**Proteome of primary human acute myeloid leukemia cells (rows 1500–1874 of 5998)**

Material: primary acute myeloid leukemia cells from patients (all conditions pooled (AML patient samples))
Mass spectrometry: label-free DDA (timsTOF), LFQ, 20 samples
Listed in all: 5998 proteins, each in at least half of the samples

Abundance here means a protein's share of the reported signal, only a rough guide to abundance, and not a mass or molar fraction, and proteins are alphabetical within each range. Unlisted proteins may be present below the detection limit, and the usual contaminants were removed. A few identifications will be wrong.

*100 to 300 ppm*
Putative protein-lysine deacylase ABHD14B (ABHD14B); MICOS complex subunit MIC27 (APOOL); 2-oxoisovalerate dehydrogenase subunit alpha, mitochondrial (BCKDHA); B-cell CLL/lymphoma 7 protein family member C (BCL7C); BolA-like protein 2 (BOLA2); Calcium/calmodulin-dependent protein kinase type II subunit gamma (CAMK2G); Mitochondrial disaggregase (CLPB); 2',3'-cyclic-nucleotide 3'-phosphodiesterase (CNP); Coatomer subunit zeta-1 (COPZ1).
Copine-1 (CPNE1); Cleavage and polyadenylation specificity factor subunit 7 (CPSF7); Carnitine O-acetyltransferase (CRAT); L-xylulose reductase (DCXR); Probable ATP-dependent RNA helicase DDX6 (DDX6); Deoxyribonuclease-2-alpha (DNASE2); Eukaryotic translation initiation factor 1A, X-chromosomal (EIF1AX); Eukaryotic translation initiation factor 3 subunit I (EIF3I); ETS-related transcription factor Elf-1 (ELF1).
Endoplasmic reticulum-Golgi intermediate compartment protein 3 (ERGIC3); Coagulation factor XIII A chain (F13A1); F-box only protein 7 (FBXO7); Lysosomal acid glucosylceramidase (GBA1); Rab GDP dissociation inhibitor alpha (GDI1); Guanine nucleotide-binding protein subunit alpha-13 (GNA13); Glycogenin-1 (GYG1); Haloacid dehalogenase-like hydrolase domain-containing protein 2 (HDHD2); Heme oxygenase 2 (HMOX2).
Hippocalcin-like protein 1 (HPCAL1); Isoleucine--tRNA ligase, cytoplasmic (IARS1); Inosine triphosphate pyrophosphatase (ITPA); Kinectin (KTN1); U6 snRNA-associated Sm-like protein LSm2 (LSM2); Mitotic spindle assembly checkpoint protein MAD1 (MAD1L1); Methylcrotonoyl-CoA carboxylase subunit alpha, mitochondrial (MCCC1); Calcium uniporter protein, mitochondrial (MCU); Double-strand break repair protein MRE11 (MRE11).
Large ribosomal subunit protein mL50 (MRPL50); Metaxin-1 (MTX1); N-acetylneuraminate-9-phosphate synthase (NANS); NAD(P)H-hydrate epimerase (NAXE); Negative elongation factor B (NELFB); Nuclear factor NF-kappa-B p105 subunit (NFKB1); Nucleoporin NUP188 (NUP188); Nucleoporin Nup43 (NUP43); Nuclear RNA export factor 1 (NXF1).
Protein kinase C and casein kinase substrate in neurons protein 2 (PACSIN2); Platelet-activating factor acetylhydrolase IB subunit beta (PAFAH1B1); Gamma-parvin (PARVG); Prenylcysteine oxidase 1 (PCYOX1); Pyruvate dehydrogenase protein X component, mitochondrial (PDHX); Serine/threonine-protein phosphatase PGAM5, mitochondrial (PGAM5); Phosphorylase b kinase regulatory subunit beta (PHKB); 26S proteasome non-ATPase regulatory subunit 11 (PSMD11); Ras-related protein Rab-8B (RAB8B).
ATP-dependent DNA helicase Q1 (RECQL); Replication factor C subunit 3 (RFC3); Protein XRP2 (RP2); RUN and FYVE domain-containing protein 1 (RUFY1); Splicing factor 3B subunit 6 (SF3B6); SH3 domain-containing kinase-binding protein 1 (SH3KBP1); Structural maintenance of chromosomes flexible hinge domain-containing protein 1 (SMCHD1); Survival of motor neuron-related-splicing factor 30 (SMNDC1); Sorting nexin-2 (SNX2).
Protein SON (SON); Transcription factor PU.1 (SPI1); Signal transducer and activator of transcription 3 (STAT3); Stromal interaction molecule 1 (STIM1); Surfeit locus protein 4 (SURF4); Transducin beta-like protein 2 (TBL2); Transmembrane emp24 domain-containing protein 1 (TMED1); Cell cycle control protein 50A (TMEM30A); General vesicular transport factor p115 (USO1).
Ubiquitin carboxyl-terminal hydrolase 39 (USP39); Transcriptional repressor protein YY1 (YY1).

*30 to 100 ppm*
ATP-binding cassette sub-family D member 3 (ABCD3); ATP-binding cassette sub-family E member 1 (ABCE1); Phosphatidylserine lipase ABHD16A (ABHD16A); Lysosomal acid phosphatase (ACP2); Medium-chain acyl-CoA ligase ACSF2, mitochondrial (ACSF2); Long-chain-fatty-acid--CoA ligase 1 (ACSL1); Aminoacyl tRNA synthase complex-interacting multifunctional protein 1 (AIMP1); Aminoacyl tRNA synthase complex-interacting multifunctional protein 2 (AIMP2); AH receptor-interacting protein (AIP); Aldo-keto reductase family 1 member A1 (AKR1A1); Aldo-keto reductase family 1 member B1 (AKR1B1); Delta-aminolevulinic acid dehydratase (ALAD); Cytosolic 10-formyltetrahydrofolate dehydrogenase (ALDH1L1); Dolichyl-phosphate beta-glucosyltransferase (ALG5); AP-1 complex subunit beta-1 (AP1B1); Acylamino-acid-releasing enzyme (APEH); Apolipoprotein A-I (APOA1); Coatomer subunit delta (ARCN1); ADP-ribosylation factor GTPase-activating protein 3 (ARFGAP3); Rho GTPase-activating protein 4 (ARHGAP4); Rho guanine nucleotide exchange factor 6 (ARHGEF6); AT-rich interactive domain-containing protein 1A (ARID1A); Armadillo repeat-containing protein 10 (ARMC10); Probable bifunctional dTTP/UTP pyrophosphatase/methyltransferase protein (ASMTL).
Ubiquitin-like-conjugating enzyme ATG3 (ATG3); ATPase inhibitor, mitochondrial (ATP5IF1); V-type proton ATPase subunit F (ATP6V1F); Branched-chain-amino-acid aminotransferase, mitochondrial (BCAT2); Ribosome biogenesis protein BOP1 (BOP1); Ribosome biogenesis protein BRX1 homolog (BRIX1); Transcription factor BTF3 homolog 4 (BTF3L4); UPF0598 protein C8orf82 (C8orf82); Caspase-3 (CASP3); Coiled-coil domain-containing protein 124 (CCDC124); Myeloid cell surface antigen CD33 (CD33); Platelet glycoprotein 4 (CD36); ADP-ribosyl cyclase/cyclic ADP-ribose hydrolase 1 (CD38); Cytidine deaminase (CDA); Pre-mRNA-processing factor 17 (CDC40); Parafibromin (CDC73); Cyclin-dependent kinase 6 (CDK6); CGG triplet repeat-binding protein 1 (CGGBP1); Calcium homeostasis endoplasmic reticulum protein (CHERP); Chitinase domain-containing protein 1 (CHID1); Charged multivesicular body protein 6 (CHMP6); Calcineurin B homologous protein 1 (CHP1); Cold-inducible RNA-binding protein (CIRBP); C-type lectin domain family 12 member A (CLEC12A).
Centriolin (CNTRL); COP9 signalosome complex subunit 3 (COPS3); 2-methoxy-6-polyprenyl-1,4-benzoquinol methylase, mitochondrial (COQ5); Cytochrome c oxidase subunit 8A, mitochondrial (COX8A); Cysteine-rich protein 1 (CRIP1); Tyrosine-protein kinase CSK (CSK); Casein kinase II subunit alpha' (CSNK2A2); Cysteine and glycine-rich protein 1 (CSRP1); Cystatin-C (CST3); C-terminal-binding protein 2 (CTBP2); Di-N-acetylchitobiase (CTBS); Transcriptional repressor CTCF (CTCF); Cullin-4A (CUL4A); Cytochrome b5 (CYB5A); CXXC motif containing zinc binding protein (CZIB); Small ribosomal subunit protein mS29 (DAP3); Dynactin subunit 1 (DCTN1); Putative hydrolase DDAH2 (DDAH2); ATP-dependent RNA helicase DDX39A (DDX39A); Differentially expressed in FDCP 6 homolog (DEF6); 7-dehydrocholesterol reductase (DHCR7); DnaJ homolog subfamily A member 3, mitochondrial (DNAJA3); DnaJ homolog subfamily B member 1 (DNAJB1); DnaJ homolog subfamily C member 9 (DNAJC9).
Dedicator of cytokinesis protein 8 (DOCK8); Zinc finger protein ubi-d4 (DPF2); Developmentally-regulated GTP-binding protein 1 (DRG1); 3-beta-hydroxysteroid-Delta(8),Delta(7)-isomerase (EBP); Eukaryotic translation initiation factor 2 subunit 2 (EIF2S2); Eukaryotic translation initiation factor 3 subunit E (EIF3E); Eukaryotic translation initiation factor 3 subunit H (EIF3H); Eukaryotic translation initiation factor 3 subunit J (EIF3J); Eukaryotic translation initiation factor 4 gamma 1 (EIF4G1); Eukaryotic translation initiation factor 5B (EIF5B); Elongin-B (ELOB); ER membrane protein complex subunit 2 (EMC2); Endonuclease domain-containing 1 protein (ENDOD1); Protein 4.1 (EPB41); Epidermal growth factor receptor substrate 15 (EPS15); Epidermal growth factor receptor substrate 15-like 1 (EPS15L1); General transcription and DNA repair factor IIH helicase subunit XPD (ERCC2); Eukaryotic peptide chain release factor subunit 1 (ETF1); Exosome complex component 10 (EXOSC10); Exosome complex component RRP40 (EXOSC3); FAS-associated factor 2 (FAF2); Constitutive coactivator of PPAR-gamma-like protein 1 (FAM120A); Protein FAM136A (FAM136A); Phenylalanine--tRNA ligase alpha subunit (FARSA).
Fatty acid synthase (FASN); High affinity immunoglobulin epsilon receptor subunit gamma (FCER1G); NADPH:adrenodoxin oxidoreductase, mitochondrial (FDXR); FGFR1 oncogene partner 2 (FGFR1OP2); Mitochondrial fission 1 protein (FIS1); Fibronectin (FN1); Formin-binding protein 1 (FNBP1); Fascin (FSCN1); pre-rRNA 2'-O-ribose RNA methyltransferase FTSJ3 (FTSJ3); Far upstream element-binding protein 3 (FUBP3); RNA-binding protein FXR1 (FXR1); Polypeptide N-acetylgalactosaminyltransferase 1 (GALNT1); Trifunctional purine biosynthetic protein adenosine-3 (GART); Gem-associated protein 5 (GEMIN5); Growth hormone-inducible transmembrane protein (GHITM); Alpha-galactosidase A (GLA); Golgi apparatus protein 1 (GLG1); GEM-interacting protein (GMIP); Golgin subfamily A member 2 (GOLGA2); General transcription factor IIH subunit 4 (GTF2H4); Histone acetyltransferase type B catalytic subunit (HAT1); Hemoglobin subunit gamma-1 (HBG1/HBG2); HEAT repeat-containing protein 1 (HEATR1); Heat shock protein 105 kDa (HSPH1).
Serine protease HTRA2, mitochondrial (HTRA2); Isocitrate dehydrogenase [NAD] subunit gamma, mitochondrial (IDH3G); Immediate early response 3-interacting protein 1 (IER3IP1); Cation-independent mannose-6-phosphate receptor (IGF2R); Immunoglobulin heavy constant gamma 2 (IGHG2); DNA-binding protein Ikaros (IKZF1); Phosphatidylinositol 3,4,5-trisphosphate 5-phosphatase 1 (INPP5D); Integrator complex subunit 13 (INTS13); Importin-7 (IPO7); Iron-sulfur cluster assembly 2 homolog, mitochondrial (ISCA2); IST1 homolog (IST1); Integrin alpha-IIb (ITGA2B); Integrin beta-3 (ITGB3); Inositol 1,4,5-trisphosphate-gated calcium channel ITPR1 (ITPR1); BTB/POZ domain-containing protein KCTD12 (KCTD12); Importin subunit alpha-3 (KPNA4); Ragulator complex protein LAMTOR2 (LAMTOR2); La-related protein 7 (LARP7); Neutrophil gelatinase-associated lipocalin (LCN2); LEM domain-containing protein 2 (LEMD2); Galectin-3 (LGALS3); Galectin-3-binding protein (LGALS3BP); DNA ligase 3 (LIG3); Endoplasmic reticulum junction formation protein lunapark (LNPK).
U6 snRNA-associated Sm-like protein LSm4 (LSM4); ADP-ribose glycohydrolase MACROD1 (MACROD1); Alpha-mannosidase 2x (MAN2A2); Beta-mannosidase (MANBA); Myristoylated alanine-rich C-kinase substrate (MARCKS); Methionine--tRNA ligase, cytoplasmic (MARS1); Mediator of DNA damage checkpoint protein 1 (MDC1); Midasin (MDN1); Enoyl-[acyl-carrier-protein] reductase, mitochondrial (MECR); Mixed lineage kinase domain-like protein (MLKL); 3-mercaptopyruvate sulfurtransferase (MPST); Large ribosomal subunit protein uL11m (MRPL11); Large ribosomal subunit protein mL44 (MRPL44); Large ribosomal subunit protein mL46 (MRPL46); Large ribosomal subunit protein mL49 (MRPL49); Small ribosomal subunit protein mS31 (MRPS31); Small ribosomal subunit protein uS9m (MRPS9); NADH-ubiquinone oxidoreductase chain 5 (MT-ND5); Gamma-soluble NSF attachment protein (NAPG); Nuclear cap-binding protein subunit 1 (NCBP1); Nicastrin (NCSTN); Kinetochore protein NDC80 homolog (NDC80); NADH dehydrogenase [ubiquinone] 1 alpha subcomplex subunit 6 (NDUFA6); NADH dehydrogenase [ubiquinone] 1 beta subcomplex subunit 7 (NDUFB7).
Protein Niban 1 (NIBAN1); Nucleoside diphosphate kinase 3 (NME3); Nuclear pore complex protein Nup153 (NUP153); Nuclear pore complex protein Nup160 (NUP160); Nuclear pore complex protein Nup205 (NUP205); Nuclear pore complex protein Nup214 (NUP214); Nuclear pore complex protein Nup85 (NUP85); Nuclear pore complex protein Nup88 (NUP88); Oxysterol-binding protein 1 (OSBP); Oxysterol-binding protein-related protein 8 (OSBPL8); Protein PAXX (PAXX); Propionyl-CoA carboxylase beta chain, mitochondrial (PCCB); Pericentriolar material 1 protein (PCM1); PEST proteolytic signal-containing nuclear protein (PCNP); Choline-phosphate cytidylyltransferase A (PCYT1A); Protein RRP5 homolog (PDCD11); Protein disulfide-isomerase A5 (PDIA5); Peroxisomal membrane protein PEX14 (PEX14); Peroxisomal biogenesis factor 3 (PEX3); Phosphoglucomutase-1 (PGM1); GPI-anchor transamidase component PIGT (PIGT); Phosphoinositide 3-kinase adapter protein 1 (PIK3AP1); Phosphatidylinositol 3-kinase catalytic subunit type 3 (PIK3C3); Phosphatidylinositol 3-kinase regulatory subunit alpha (PIK3R1).
Phosphatidylinositol transfer protein beta isoform (PITPNB); Phospholipase A-2-activating protein (PLAA); Plexin-D1 (PLXND1); GDP-fucose protein O-fucosyltransferase 1 (POFUT1); Polymerase delta-interacting protein 3 (POLDIP3); DNA-directed RNA polymerases I, II, and III subunit RPABC1 (POLR2E); Serum paraoxonase/arylesterase 2 (PON2); NADPH--cytochrome P450 reductase (POR); Protein phosphatase 1G (PPM1G); Calcineurin subunit B type 1 (PPP3R1); Phosphatidylinositol 3,4,5-trisphosphate-dependent Rac exchanger 1 protein (PREX1); cAMP-dependent protein kinase catalytic subunit beta (PRKACB); Protein kinase C beta type (PRKCB); U4/U6 small nuclear ribonucleoprotein Prp4 (PRPF4); Proteasome subunit alpha type-2 (PSMA2); Proteasome subunit beta type-9 (PSMB9); 26S proteasome regulatory subunit 6B (PSMC4); 26S proteasome non-ATPase regulatory subunit 7 (PSMD7); Proteasome activator complex subunit 3 (PSME3); Serine/threonine-protein phosphatase 2A activator (PTPA); Glycogen phosphorylase, brain form (PYGB); Ras-related protein Rab-27B (RAB27B); Ras-related protein Rab-37 (RAB37); Ras-related protein Rab-44 (RAB44).
Ras-related protein Rap-2b (RAP2B); RNA-binding protein 12 (RBM12); RNA-binding protein 4 (RBM4); RNA-binding protein 42 (RBM42); Retinol dehydrogenase 11 (RDH11); Retinol dehydrogenase 14 (RDH14); Resistin (RETN); Mitochondrial Rho GTPase 1 (RHOT1); Replication protein A 32 kDa subunit (RPA2); Large ribosomal subunit protein eL43 (RPL37A); Regulation of nuclear pre-mRNA domain-containing protein 1B (RPRD1B); Small ribosomal subunit protein eS28 (RPS28); Ribosomal protein S6 kinase alpha-3 (RPS6KA3); Scaffold attachment factor B2 (SAFB2); Spliceosome associated factor 3, U4/U6 recycling protein (SART3); SAM and SH3 domain-containing protein 3 (SASH3); SR-related and CTD-associated factor 4 (SCAF4); Secretory carrier-associated membrane protein 3 (SCAMP3); Sec1 family domain-containing protein 1 (SCFD1); SCY1-like protein 2 (SCYL2); Protein transport protein Sec24C (SEC24C); Protein transport protein Sec61 subunit gamma (SEC61G); Selenoprotein F (SELENOF); Serpin B6 (SERPINB6).
Serpin H1 (SERPINH1); Sialate O-acetylesterase (SIAE); Electrogenic aspartate/glutamate antiporter SLC25A12, mitochondrial (SLC25A12); Electrogenic aspartate/glutamate antiporter SLC25A13, mitochondrial (SLC25A13); Mitochondrial glutamate carrier 1 (SLC25A22); Zinc transporter ZIP11 (SLC39A11); Amino acid transporter heavy chain SLC3A2 (SLC3A2); Alpha-synuclein (SNCA); Sorting nexin-5 (SNX5); Sorting nexin-6 (SNX6); Nuclear autoantigen Sp-100 (SP100); Protein spinster homolog 1 (SPNS1); Sequestosome-1 (SQSTM1); Serine/threonine-protein kinase 4 (STK4); Syntaxin-binding protein 2 (STXBP2); Small ubiquitin-related modifier 1 (SUMO1); Transcription elongation factor SPT6 (SUPT6H); ATP-dependent RNA helicase SUPV3L1, mitochondrial (SUPV3L1); Tyrosine-protein kinase SYK (SYK); Nesprin-3 (SYNE3); Antigen peptide transporter 1 (TAP1); Tapasin (TAPBP); tRNA (guanosine(18)-2'-O)-methyltransferase TARBP1 (TARBP1); Threonine--tRNA ligase 1, cytoplasmic (TARS1).
Tubulin-folding cofactor B (TBCB); F-box-like/WD repeat-containing protein TBL1XR1 (TBL1XR1); Transducin beta-like protein 3 (TBL3); Transcription elongation factor A protein 1 (TCEA1); V-type proton ATPase 116 kDa subunit a 3 (TCIRG1); Telomeric repeat-binding factor 2-interacting protein 1 (TERF2IP); TCF3 fusion partner (TFPT); Transforming growth factor beta-1 proprotein (TGFB1); THUMP domain-containing protein 1 (THUMPD1); Mitochondrial import inner membrane translocase subunit Tim23 (TIMM23/TIMM23B); Triokinase/FMN cyclase (TKFC); Transmembrane 9 superfamily member 2 (TM9SF2); Putative divalent cation/proton antiporter TMEM165 (TMEM165); Transmembrane protein 192 (TMEM192); Toll-interacting protein (TOLLIP); Torsin-1A (TOR1A); TP53-binding protein 1 (TP53BP1); TRAF3-interacting JNK-activating modulator (TRAF3IP3); E3 ubiquitin/ISG15 ligase TRIM25 (TRIM25); Thyroid receptor-interacting protein 11 (TRIP11); tRNA methyltransferase 10 homolog C (TRMT10C); Multifunctional methyltransferase subunit TRM112-like protein (TRMT112); tRNA (guanine(37)-N(1))-methyltransferase (TRMT5); Thymidine phosphorylase (TYMP).
Ubiquitin-associated protein 2-like (UBAP2L); E3 ubiquitin-protein ligase UBR4 (UBR4); UBX domain-containing protein 7 (UBXN7); Regulator of nonsense transcripts 1 (UPF1); Ubiquitin carboxyl-terminal hydrolase 14 (USP14); Ubiquitin carboxyl-terminal hydrolase 7 (USP7); Small subunit processome component 20 homolog (UTP20); Vacuolar protein sorting-associated protein 11 homolog (VPS11); Ribosome biogenesis protein WDR12 (WDR12); WD repeat-containing protein 36 (WDR36); Tyrosine--tRNA ligase, cytoplasmic (YARS1); Zinc finger matrin-type protein 2 (ZMAT2); Zinc finger protein 512 (ZNF512).